# Canis lupus Aldehyde dehydrogenase 6 family member A1 (ALDH6A1)

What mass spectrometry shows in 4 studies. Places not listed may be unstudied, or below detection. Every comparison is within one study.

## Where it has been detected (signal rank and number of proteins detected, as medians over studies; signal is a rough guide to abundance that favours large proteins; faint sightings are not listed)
  MDCK cells (Canis lupus familiaris with Influenza A virus)	#620 of 1300 (1 study)
  endothelial colony-forming cells	#1500 of 7200 (1 study)
  SI-6 cells (Canis lupus familiaris with Influenza A virus)	#690 of 1300 (1 study)
  mammary tumor	#970 of 2000 (1 study)

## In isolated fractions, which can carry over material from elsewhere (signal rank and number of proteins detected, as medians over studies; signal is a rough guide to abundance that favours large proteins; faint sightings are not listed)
  cecum, mucus	#280 of 2700 (1 study)
  distal colon, mucus	#480 of 3600 (1 study)
  duodenum, mucus	#500 of 3300 (1 study)
  ileum, mucus	#520 of 3100 (1 study)
  proximal colon, mucus	#560 of 3200 (1 study)
  jejunum, mucus	#680 of 3500 (1 study)